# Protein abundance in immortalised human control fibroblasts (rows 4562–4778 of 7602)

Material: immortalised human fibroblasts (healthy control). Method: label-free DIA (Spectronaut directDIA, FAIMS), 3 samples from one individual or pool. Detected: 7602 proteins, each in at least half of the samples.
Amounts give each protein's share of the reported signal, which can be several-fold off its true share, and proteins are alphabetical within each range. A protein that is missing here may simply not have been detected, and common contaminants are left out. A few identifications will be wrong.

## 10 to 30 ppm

* ABI2
* ABRAXAS2
* ACTR1B
* AKR1C1
* AKT2
* ALG3
* AMOTL1
* ANAPC10
* ANTXR1
* ANXA3
* ATG3
* ATG4B
* ATM
* ATP11B
* ATP6V1F
* BABAM2
* BICC1
* BIRC5
* BRCA2
* C11orf54
* C8orf82
* C9orf78
* CASP7
* CCDC43
* CCDC71L
* CCNA2
* CDK12
* CDK8
* CENPH
* CENPM
* CEPT1
* CLASP2
* COG4
* COG5
* COMMD10
* COPS7B
* CPPED1
* CRABP2
* CYBC1
* D2HGDH
* DDX28
* DERA
* DHX35
* DMAC1
* DNAAF10
* DOCK1
* DOCK5
* DPP9
* DTL
* DUS3L
* DYNLT1
* EIF2AK4
* EIF4EBP1
* EPG5
* FAH
* FARS2
* FBXL12
* FBXO28
* FN3KRP
* FYN
* GADD45GIP1
* GALNT4
* GCAT
* GINS1
* GNL3L
* GPAM
* GPR108
* GRIPAP1
* GTF2H1
* HCFC2
* HIKESHI
* HLA-E
* HLTF
* HMGXB4
* IAH1
* IFIT2
* IFT27
* JUNB
* KDELR3
* KDM1B
* KIF13B
* L3MBTL2
* MACO1
* MBTPS2
* MCL1
* MCUR1
* METTL1
* METTL17
* MLST8
* MRM1
* MSTO1
* MTCL2
* MTERF4
* MTF2
* MUL1
* NCOR1
* NID2
* NUDT19
* NUP42
* P3H2
* PDPK1
* PEX19
* PKLR
* POLE
* POLE4
* POLG
* POLR3D
* PPP1R2
* PPP6R1
* PRKCD
* PSMD10
* PTPN9
* PXMP4
* QNG1
* RB1
* RBM45
* RDH13
* RIOK2
* RIOX2
* RPIA
* RPS6KA4
* SBF1
* SCAF8
* SCAP
* SDC4
* SDE2
* SERINC3
* SIRPA
* SLC38A9
* SLC9A1
* SMAP2
* SNUPN
* SPHK1
* STX3
* STXBP6
* SUV39H2
* TAF4
* TAF8
* TAOK2
* TBC1D5
* TEAD3
* TIMM17B
* TIMP2
* TK2
* TMEM185B
* TNFRSF10B
* TRAPPC1
* TRAPPC12
* TRIM24
* TRMT1L
* TRMT5
* TYK2
* UBA7
* UBASH3B
* UBE2O
* UBE4B
* UBR1
* ULBP3
* UNG
* USF1
* USP12
* USP47
* VPS13A
* VPS53
* XPO6
* XRCC4
* YAF2
* ZBTB2
* ZCCHC4
* ZFX
* ZFYVE16
* ZNF106
* ZNF609
* ZNF787
* ZNF800
* ZNHIT3
* ZWILCH

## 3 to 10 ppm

* ARHGEF17
* ARID4A
* BET1L
* C5orf24
* CIAO2A
* COG7
* CPS1
* DCUN1D1
* DNMT3A
* ELP6
* ETS1
* FOXE1
* HOXC8
* IFRD1
* INPPL1
* INTS2
* MELK
* MGRN1
* NDUFAB1
* NKAP
* NSMCE1
* NUDT9
* PKN1
* POLR3F
* PPM1A
* RBBP9
* RBFA
* RNASEH2C
* RXRA
* S1PR3
* SDC2
* SLC31A1
* STARD7
* TRAPPC6B
* TTC19
* USP13
* VPS41
* YIPF1
* ZNF668
* ZNFX1